DDX1 (ATP-dependent RNA helicase) in Sus scrofa

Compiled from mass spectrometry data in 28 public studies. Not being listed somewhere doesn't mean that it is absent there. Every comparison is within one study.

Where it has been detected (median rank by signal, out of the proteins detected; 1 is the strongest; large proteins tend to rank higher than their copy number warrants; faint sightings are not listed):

- pancreatic ductal organoids | no. 350 of 8300 (1 study)
- granulosa cells | no. 280 of 3700 (2 studies, 190 to 370)
- endometrium | no. 360 of 5100 (1 study)
- kidney | no. 380 of 3300 (1 study)
- left ventricle | no. 490 of 5000 (1 study)
- left atrium | no. 520 of 5200 (1 study)
- pancreas | no. 590 of 6500 (2 studies, 350 to 830)
- right atrium | no. 530 of 5200 (1 study)
- right ventricle | no. 550 of 5000 (1 study)
- anterior pituitary cells | no. 630 of 6400 (1 study)
- cerebral cortex | no. 540 of 4600 (1 study)
- IPEC-J2 cells | no. 370 of 2000 (1 study)
- IPEC-J2 cells (Sus scrofa with Salmonella enterica) | no. 410 of 2100 (1 study)
- lung lower lobe | no. 530 of 3200 (1 study)
- lung upper lobe | no. 530 of 2900 (1 study)
- caudate nucleus | no. 700 of 5100 (1 study)
- airway leukocytes | no. 490 of 2400 (1 study)
- longissimus dorsi muscle | no. 790 of 5100 (1 study)
- lung | no. 750 of 4200 (2 studies, 500 to 1000)
- small intestine submucosa | no. 420 of 1300 (1 study)
- jejunum | no. 710 of 3500 (1 study)
- lung | no. 980 of 4600 (1 study)
- jejunum (Sus scrofa domesticus with Porcine epidemic diarrhea virus) | no. 530 of 1300 (1 study)
- liver | no. 920 of 3700 (2 studies, 860 to 990)
- jejunum | no. 560 of 1300 (1 study)
- peripheral blood mononuclear cells | no. 830 of 2800 (1 study)
- proximal colon | no. 940 of 3500 (1 study)
- duodenum | no. 940 of 3500 (1 study)
- skeletal muscle | no. 900 of 3000 (1 study)
- vocal fold | no. 650 of 1600 (1 study)
- ileum | no. 1000 of 3300 (1 study)
- heart left ventricle | no. 880 of 2400 (2 studies, 690 to 1100)
- artery | no. 850 of 2100 (1 study)
- cecum | no. 1100 of 3500 (1 study)
- stomach fundus | no. 1000 of 2400 (1 study)
- breast | no. 1000 of 2200 (1 study)
- heart | no. 870 of 1400 (1 study)
- heart | no. 1100 of 2400 (1 study)
- distal colon | no. 1500 of 3200 (1 study)
- stomach pylorus | no. 1500 of 3000 (1 study)

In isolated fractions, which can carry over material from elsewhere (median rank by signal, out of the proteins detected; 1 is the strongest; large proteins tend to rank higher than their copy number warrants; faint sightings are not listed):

- artery, decellularized extracellular matrix | no. 690 of 2400 (1 study)